## VPS33B, Vacuolar protein sorting-associated protein 33B in Homo sapiens [Q9H267] (entries 1 to 286 of 572)

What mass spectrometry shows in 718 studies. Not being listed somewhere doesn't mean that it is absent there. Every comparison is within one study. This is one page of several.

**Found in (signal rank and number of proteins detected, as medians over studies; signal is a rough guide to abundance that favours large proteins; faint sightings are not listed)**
  dentate gyrus [#58 of 4900 (1 study)]
  NCI-H1568 cells [#830 of 7200 (1 study)]
  THP-1 macrophages (Homo sapiens with Vaccinia virus) [#850 of 7200 (1 study)]
  RC-K8 cells [#990 of 7800 (1 study)]
  transplanted colon organoids [#870 of 4700 (1 study)]
  TEX cells [#1200 of 6800 (1 study)]
  iPSC-derived neuronal cells [#1300 of 7600 (1 study)]
  mesangial cells [#1200 of 6800 (1 study)]
  synovial membrane [#1300 of 7000 (1 study)]
  blood platelets [#960 of 3700 (2 studies, 820 to 1100)]
  NBL-S cells [#990 of 3900 (1 study)]
  prefrontal cortex [#1500 of 8500 (1 study)]
  colon goblet cells [#1300 of 6800 (1 study)]
  LM2 cells [#1400 of 7400 (1 study)]
  HPAC cells [#1300 of 6100 (1 study)]
  pleura [#1300 of 5500 (1 study)]
  melanoma [#1500 of 7400 (2 studies, 590 to 2400)]
  cervical squamous cell carcinoma cells [#1400 of 6300 (1 study)]
  COR-L24 cells [#1700 of 8500 (1 study)]
  placenta barrier model [#1500 of 7000 (1 study)]
  kidney tubular epithelial cells [#1800 of 9200 (1 study)]
  dermal microvascular endothelial cells [#1500 of 6500 (1 study)]
  anterior lens capsule [#1400 of 5500 (1 study)]
  Burkitt lymphoma tumor [#1300 of 4900 (1 study)]
  cultured breast cell line [#1600 of 6900 (1 study)]
  SGBS preadipocytes [#1000 of 2600 (1 study)]
  ovarian clear cell carcinoma cells [#1600 of 6100 (1 study)]
  1321N1 cells [#2200 of 11000 (1 study)]
  foreskin fibroblasts [#1800 of 7200 (1 study)]
  white matter [#1800 of 6900 (1 study)]
  cultured cancer cells [#2000 of 8300 (1 study)]
  bronchoalveolar lavage fluid [#1500 of 4600 (1 study)]
  midbrain organoids [#1700 of 6300 (1 study)]
  fibroblasts (Homo sapiens with human cytomegalovirus) [#1800 of 6600 (1 study)]
  NLF cells [#1300 of 3600 (1 study)]
  iPSC-derived microglia [#1800 of 6700 (2 studies, 1400 to 2200)]
  BJ fibroblasts [#1100 of 2500 (1 study)]
  NALM-6 cells [#2000 of 8100 (1 study)]
  LS1034 cells [#2000 of 7900 (1 study)]
  embryoid bodies [#1900 of 7200 (1 study)]
  SK-MEL-28 cells [#2400 of 11000 (1 study)]
  TIG-3 cells [#1900 of 6700 (1 study)]
  Purkinje cells [#1300 of 3400 (1 study)]
  cancer-associated fibroblasts [#1900 of 6700 (2 studies, 920 to 2900)]
  vertebra bone marrow [#1700 of 5400 (1 study)]
  DAOY cells [#1800 of 5900 (2 studies, 1300 to 2300)]
  colon organoids [#1700 of 5400 (2 studies, 1400 to 2000)]
  NCI-H838 cells [#1300 of 3100 (1 study)]
  T2 cells [#1600 of 4700 (1 study)]
  iPSC-derived neural cells [#2200 of 8300 (1 study)]
  MCF7 and T47D cells [#2000 of 7400 (1 study)]
  telencephalic organoids [#1900 of 5900 (1 study)]
  iPSC-derived retinal pigment epithelium [#2100 of 7600 (1 study)]
  induced neurons [#2100 of 7600 (3 studies, 2000 to 2300)]
  QH cells [#1500 of 3500 (1 study)]
  lentoid bodies [#2300 of 8700 (1 study)]
  LNCaP AI cells [#2100 of 6700 (1 study)]
  hippocampal graft (Homo sapiens with Mus musculus) [#2200 of 7600 (1 study)]
  A549 cells (Homo sapiens with Simian adenovirus Y25 with Severe acute respiratory syndrome coronavirus 2) [#2000 of 6400 (1 study)]
  JJN-3 cells [#2300 of 8400 (1 study)]
  pelvis bone marrow [#1900 of 5500 (1 study)]
  GP2d cells [#2000 of 6200 (1 study)]
  iPSC-derived dopaminergic neurons [#2400 of 8800 (1 study)]
  U-87 MG cells [#2200 of 7400 (3 studies, 1800 to 2800)]
  peripheral blood mononuclear cells [#2000 of 6100 (4 studies, 1600 to 3900)]
  H4 neuroglioma cells [#1500 of 3500 (1 study)]
  patient-derived tumoroids [#2100 of 6600 (1 study)]
  iPSC-derived midbrain progenitor cells [#2100 of 6700 (1 study)]
  cortical organoids [#1800 of 4900 (4 studies, 1800 to 2100)]
  temporal cortex [#1800 of 4800 (2 studies, 1500 to 2200)]
  LM3 cells [#1900 of 5300 (1 study)]
  HFFF-TERT fibroblasts (Homo sapiens with Human betaherpesvirus 5) [#2200 of 7000 (2 studies, 2000 to 2500)]
  renal proximal tubular epithelial cells (Homo sapiens with BK polyomavirus) [#2300 of 7500 (1 study)]
  cardiac organoids [#2200 of 6600 (1 study)]
  renal proximal tubular epithelial cells [#2400 of 7500 (1 study)]
  LS180 cells [#2800 of 11000 (1 study)]
  A549 cells (Homo sapiens with Severe acute respiratory syndrome coronavirus 2) [#2100 of 6000 (2 studies, 2000 to 2200)]
  MDA-MB-231-LM2 cells [#2000 of 5600 (1 study)]
  GSC456 glioblastoma stem cells [#2300 of 7000 (1 study)]
  perirhinal cortex [#1900 of 4900 (1 study)]
  iPSC-derived macrophages [#2400 of 7200 (2 studies, 1800 to 3000)]
  MCF-7 cells [#2200 of 5900 (23 studies, middle half 1800 to 2700)]
  MFM223 and MDA-MB-231 cells [#2400 of 6900 (1 study)]
  tonsil [#2000 of 5000 (1 study)]
  SK-N-BE(2) cells [#2300 of 6600 (2 studies, 1900 to 2700)]
  GAMG cells [#2400 of 7000 (2 studies, 1800 to 3000)]
  hippocampus [#1900 of 4200 (3 studies, 1600 to 2800)]
  urothelial cells [#2500 of 7500 (1 study)]
  hESC-derived organoids [#2400 of 7200 (1 study)]
  SK-BR-3 cells [#2200 of 5600 (1 study)]
  SK-HEP-1 cells [#1700 of 3600 (1 study)]
  SCaBER cells [#2100 of 5400 (1 study)]
  KM12C cells [#2400 of 6800 (1 study)]
  2-cell embryo [#2300 of 6100 (1 study)]
  urothelial cells (Homo sapiens with BK polyomavirus) [#2500 of 7500 (1 study)]
  MRC-5 cells (Homo sapiens with Simian adenovirus Y25 with Severe acute respiratory syndrome coronavirus 2) [#2200 of 5900 (1 study)]
  skin organoid epidermis [#2500 of 7100 (1 study)]
  UPMM2 cells [#1600 of 3000 (1 study)]
  stratum corneum [#1700 of 3500 (1 study)]
  SK-MEL-239 cells [#2000 of 4700 (1 study)]
  A549 cells [#2500 of 7100 (20 studies, middle half 2100 to 2900)]
  bone marrow stromal stem cells [#1800 of 3700 (1 study)]
  entorhinal cortex [#2100 of 4800 (1 study)]
  iPSC-derived neurons [#2500 of 6900 (5 studies, 1800 to 3800)]
  platelets [#1800 of 3500 (4 studies, 890 to 2100)]
  oral squamous cell carcinoma [#2000 of 4600 (1 study)]
  SW1463 cells [#2800 of 8600 (1 study)]
  osteoblasts [#2500 of 7100 (1 study)]
  myotubes [#2100 of 4800 (1 study)]
  bile duct [#2100 of 4600 (1 study)]
  ARPE-19 cells [#2500 of 6600 (2 studies, 2400 to 2500)]
  CA1 region of hippocampus [#2200 of 5300 (1 study)]
  ML-2 cells [#2300 of 5800 (1 study)]
  CD34+ hematopoietic stem/progenitor cells [#2600 of 7000 (1 study)]
  premotor cortex [#1900 of 3700 (1 study)]
  glioma stem cells [#2800 of 8500 (2 studies, 2400 to 3300)]
  giant cell tumor of bone cells [#2600 of 7000 (1 study)]
  OCI cells [#1700 of 2900 (1 study)]
  embryonic stem cells [#2600 of 7200 (5 studies, 1800 to 3000)]
  kidney cortex [#2400 of 6200 (1 study)]
  retinal pigment epithelium [#2600 of 7100 (1 study)]
  esophagus [#2400 of 5900 (2 studies, 2200 to 2500)]
  neurons [#2300 of 5800 (1 study)]
  HT-29 cells [#2800 of 8300 (4 studies, 1800 to 4300)]
  pancreatic duct-like organoids [#2200 of 5200 (2 studies, 1900 to 2600)]
  OPM-2 cells [#2800 of 8100 (1 study)]
  HFFF-TERT fibroblasts (Homo sapiens with Vaccinia virus) [#2600 of 6900 (2 studies, 2300 to 2900)]
  colorectal cancer organoids [#2500 of 6200 (3 studies, 89 to 3300)]
  HaCaT cells [#2600 of 7100 (4 studies, 2500 to 3300)]
  double-positive cells [#2400 of 5800 (1 study)]
  KM12L4a cells [#2300 of 5600 (1 study)]
  cerebral organoids [#2400 of 6100 (7 studies, 1800 to 3300)]
  HFFF-TERT fibroblasts [#2600 of 6900 (2 studies, 2400 to 2800)]
  monocyte-derived macrophages [#2400 of 5700 (5 studies, 570 to 2700)]
  medulloblastoma tumor [#2800 of 8300 (1 study)]
  exocrine pancreas parenchyma [#2400 of 5900 (1 study)]
  HaCaT cells (Homo sapiens with Human alphaherpesvirus 1) [#2400 of 5800 (1 study)]
  endothelial cells [#2100 of 4300 (1 study)]
  A549-hACE2 cells [#2600 of 6700 (1 study)]
  A549-hACE2 cells (Homo sapiens with Severe acute respiratory syndrome coronavirus 2) [#2600 of 6700 (1 study)]
  proximal tubular epithelial cells [#2500 of 6400 (1 study)]
  RKO cells [#2700 of 7100 (4 studies, 1600 to 3700)]
  femoral artery [#1900 of 3600 (1 study)]
  mobilized peripheral blood CD34+ cells [#2900 of 8300 (1 study)]
  iPSC-derived astrocytes [#2600 of 6900 (3 studies, 2600 to 3400)]
  UPMD2 cells [#1800 of 3200 (1 study)]
  THP-1 cells (Homo sapiens with Mycobacterium marinum) [#1800 of 3100 (1 study)]
  ACH-3P cells [#1600 of 2600 (1 study)]
  testis [#2400 of 5700 (1 study)]
  IMR-90 cells [#2800 of 7500 (1 study)]
  THP-1 cells [#2500 of 5900 (12 studies, middle half 2100 to 3000)]
  OCI-AML2 cells [#2300 of 5200 (2 studies, 1900 to 2800)]
  lymphoma cell lines [#3100 of 9100 (1 study)]
  MDA-MB-231 cells [#2500 of 5900 (19 studies, middle half 2200 to 3100)]
  U2OS cells [#2700 of 6700 (11 studies, middle half 2200 to 2900)]
  MNT-1 cells [#2500 of 5800 (2 studies, 1800 to 3100)]
  BT-549 cells [#2700 of 7000 (3 studies, 2600 to 2800)]
  neural stem cells [#3000 of 8400 (2 studies)]
  PSN1 cells [#3100 of 8900 (1 study)]
  MRC-5 cells [#2200 of 4700 (2 studies, 2200 to 2300)]
  KYSE-270 cells [#3000 of 8300 (1 study)]
  SH-SY5Y cells [#2800 of 7500 (12 studies, middle half 2100 to 3400)]
  TT cells [#2900 of 8100 (1 study)]
  iPSC-derived astrocytes (Homo sapiens with JC polyomavirus) [#2900 of 7600 (1 study)]
  leukemic stem/progenitor cells [#2900 of 7800 (1 study)]
  T47D cells [#2500 of 5600 (5 studies, 1600 to 2500)]
  MEG-01 cells [#2800 of 7300 (2 studies, 2300 to 3300)]
  trophoblast stem cells [#2400 of 5200 (2 studies, 1900 to 2900)]
  patient-derived glioblastoma cells [#2100 of 4100 (1 study)]
  HFFF2 cells [#2700 of 6700 (1 study)]
  NCI-H2030 cells [#2500 of 5600 (2 studies, 2300 to 2700)]
  Ramos cells [#2500 of 5500 (4 studies, 2400 to 3800)]
  kidney tubulointerstitium [#2700 of 6800 (1 study)]
  iPSC-derived endothelial cells [#2700 of 6700 (1 study)]
  A673 cells [#2600 of 5900 (2 studies, 2000 to 3100)]
  THP-1 macrophages [#2500 of 5500 (7 studies, 810 to 2800)]
  K562 cells [#2700 of 6500 (18 studies, middle half 2300 to 3300)]
  microglia [#2800 of 7200 (1 study)]
  blood [#1900 of 3400 (1 study)]
  BT-20 cells [#3000 of 8100 (1 study)]
  medulloblastoma [#2900 of 7700 (2 studies, 2800 to 3000)]
  induced pluripotent stem cells [#2900 of 7700 (14 studies, middle half 2300 to 3300)]
  kidney [#2100 of 3900 (1 study)]
  stem cell-derived cerebral organoids [#2500 of 5600 (1 study)]
  monocyte-derived mature dendritic cells [#2100 of 3900 (1 study)]
  NCI-H929 cells [#3100 of 8500 (1 study)]
  Jurkat cells [#2700 of 6500 (13 studies, middle half 1700 to 3300)]
  bone marrow mesenchymal stromal cells [#2600 of 5800 (1 study)]
  lung microvascular endothelial cells [#2300 of 4600 (1 study)]
  HCCLM3 cells [#2600 of 5800 (1 study)]
  OCI-Ly1 cells [#3000 of 7900 (1 study)]
  HFFF2 cells (Homo sapiens with Human betaherpesvirus 5) [#2800 of 6800 (1 study)]
  neutrophils [#1900 of 3200 (3 studies, 1900 to 2100)]
  OCI-AML3 cells [#2400 of 5200 (2 studies, 2000 to 2800)]
  mature monocyte-derived dendritic cells (Homo sapiens with human herpesvirus 2) [#2100 of 3800 (1 study)]
  valve interstitial cells [#2900 of 7600 (1 study)]
  Capan-2 cells [#2400 of 4900 (1 study)]
  MEL202 R625G-DEG cells [#3000 of 7900 (1 study)]
  NB1 cells [#3100 of 8300 (2 studies, 1800 to 4400)]
  trophectoderm-like cells [#3200 of 8600 (1 study)]
  HAP1 cells [#2900 of 7100 (9 studies, middle half 2700 to 3300)]
  WM239A cells [#2900 of 7200 (1 study)]
  dermal lymphatic endothelial cells [#2300 of 4600 (1 study)]
  HL-60 cells [#2500 of 5500 (4 studies, 1400 to 3100)]
  monocyte-derived mature dendritic cells (Homo sapiens with Human alphaherpesvirus 1) [#2100 of 3900 (1 study)]
  JeKo-1 cells [#2600 of 5500 (1 study)]
  skin [#2400 of 5000 (4 studies, 1900 to 3000)]
  1BR3-hTERT cells [#3000 of 7400 (1 study)]
  mature monocyte-derived dendritic cells (Homo sapiens with human herpesvirus 1) [#2100 of 3800 (1 study)]
  lung [#2800 of 6700 (2 studies, 2600 to 3100)]
  mature monocyte-derived dendritic cells [#2100 of 3800 (1 study)]
  SK-N-SH cells (Homo sapiens with Severe acute respiratory syndrome coronavirus 2) [#2400 of 4600 (1 study)]
  A549 cells (Homo sapiens with Influenza A virus) [#2900 of 7100 (4 studies, 2500 to 3600)]
  blood neutrophils [#2200 of 3900 (6 studies, 1200 to 2600)]
  HCT116 cells [#2800 of 6700 (19 studies, middle half 2400 to 3500)]
  HFFF-TERT fibroblasts (Homo sapiens with human cytomegalovirus) [#2600 of 5800 (1 study)]
  OCI-AML5 cells [#2700 of 5900 (1 study)]
  cerebral cortex [#2600 of 5500 (2 studies, 2300 to 2900)]
  iPSC-derived cardiac cells [#2900 of 6800 (1 study)]
  BT-474 cells [#2700 of 5800 (4 studies, 2300 to 3800)]
  ovarian tumor [#3000 of 7300 (3 studies, 2200 to 5100)]
  fibroblasts (Homo sapiens with Murine respirovirus) [#3000 of 7300 (1 study)]
  synovial fibroblasts [#2700 of 6000 (1 study)]
  pancreatic islets [#2700 of 5800 (2 studies, 2600 to 2700)]
  CD8+ CAR-T cells [#2800 of 6400 (1 study)]
  SNU-387 cells [#2800 of 6300 (2 studies, 2100 to 3500)]
  germinal vesicle oocytes [#2700 of 6000 (1 study)]
  MM.1S cells [#2900 of 6800 (5 studies, 2700 to 3300)]
  bone marrow mesenchymal stem cells [#2600 of 5500 (2 studies, 2500 to 2800)]
  Expi293F cells [#2100 of 3400 (1 study)]
  cholangiocytes [#3100 of 7500 (1 study)]
  mammary xenograft tumor (Homo sapiens with Mus musculus) [#3200 of 8300 (1 study)]
  glioblastoma cells [#3000 of 7200 (3 studies, 2800 to 3300)]
  urothelial tumoroids [#2200 of 3800 (1 study)]
  ME-1 cells [#2700 of 5800 (1 study)]
  A-498 cells [#3100 of 7400 (1 study)]
  hTERT RPE-1 cells [#3200 of 7800 (2 studies, 2400 to 3900)]
  neural progenitor cells [#3100 of 7300 (3 studies, 2400 to 3400)]
  KM12SM cells [#2900 of 6700 (1 study)]
  HT-1080 cells [#2500 of 5000 (5 studies, 2000 to 3000)]
  HUVEC [#2900 of 6500 (5 studies, 2200 to 4100)]
  THP-1 cells (Homo sapiens with Semliki Forest virus) [#2500 of 4900 (1 study)]
  monocyte-derived mature dendritic cells (Homo sapiens with Human alphaherpesvirus 2) [#2200 of 3900 (1 study)]
  pancreatic cancer cells [#2800 of 6300 (1 study)]
  U937 cells [#2700 of 5800 (5 studies, 1600 to 3200)]
  KBM-7 cells [#3100 of 7500 (1 study)]
  LP-1 cells [#3200 of 8100 (1 study)]
  bronchial epithelial cells (Homo sapiens with Severe acute respiratory syndrome-related coronavirus) [#2700 of 5400 (1 study)]
  liver [#2600 of 5000 (10 studies, middle half 2100 to 3000)]
  RPMI-8226 cells [#2800 of 6200 (2 studies, 2100 to 3600)]
  bronchial epithelial cells [#2700 of 5500 (1 study)]
  PL-21 cells [#2800 of 5700 (1 study)]
  fibroblasts [#3000 of 7000 (4 studies, 2200 to 5300)]
  intermediate monocytes [#2300 of 4100 (1 study)]
  SET-2 cells [#2800 of 5900 (1 study)]
  MDA-MB-468 cells [#3000 of 6700 (3 studies, 2800 to 3900)]
  U1 cells (Homo sapiens with Human immunodeficiency virus 1) [#2900 of 6400 (1 study)]
  MV4-11 cells [#3100 of 7000 (4 studies, 2500 to 3700)]
  iPSC-derived cortical neurons [#2700 of 5500 (2 studies, 1600 to 3800)]
  exocrine pancreas [#3000 of 6700 (1 study)]
  blastocyst [#2800 of 5800 (1 study)]
  DLD-1 cells [#3500 of 8900 (3 studies, 2700 to 3800)]
  Calu-3 cells (Homo sapiens with Severe acute respiratory syndrome coronavirus 2) [#3200 of 7400 (4 studies, 1300 to 4200)]
  cancer cell lines [#3100 of 6900 (2 studies, 2900 to 3200)]
  brain [#2700 of 5100 (3 studies, 2300 to 2700)]
  prostate tumor orthograft (Homo sapiens with Mus musculus) [#2100 of 3100 (1 study)]
  UT-7 cells [#2900 of 5900 (1 study)]
  H9 embryonic stem cells [#2500 of 4600 (1 study)]
  KG-1 cells [#2900 of 6000 (1 study)]
  NB4 cells [#2600 of 4900 (2 studies, 2200 to 3000)]
  low-grade serous ovarian carcinoma cell lines [#2800 of 5500 (1 study)]
  EOL-1 cells [#2900 of 5900 (1 study)]
  differentiated neural progenitor cells [#2900 of 5900 (1 study)]
  brain microvascular endothelial cells [#2600 of 4900 (5 studies, 2200 to 3600)]
  limbal epithelial stem cells [#2400 of 4100 (1 study)]
  SD-1 cells [#2800 of 5700 (1 study)]
  HepG2 cells [#3300 of 7800 (11 studies, middle half 2800 to 4100)]
  MCF10A cells [#3200 of 7300 (4 studies, 2500 to 4600)]
  craniopharyngioma [#2700 of 5300 (1 study)]
  22Rv1 cells [#3000 of 6300 (4 studies, 2700 to 4100)]
  pelvis [#2800 of 5400 (1 study)]
  tumor [#3000 of 6200 (1 study)]
  neuroepithelial stem cells [#2100 of 3200 (1 study)]
  Mono-Mac-6 cells [#2900 of 6000 (1 study)]
  low-density neutrophils [#2200 of 3200 (1 study)]
  MOLM-13 cells [#2900 of 5800 (3 studies, 2500 to 3200)]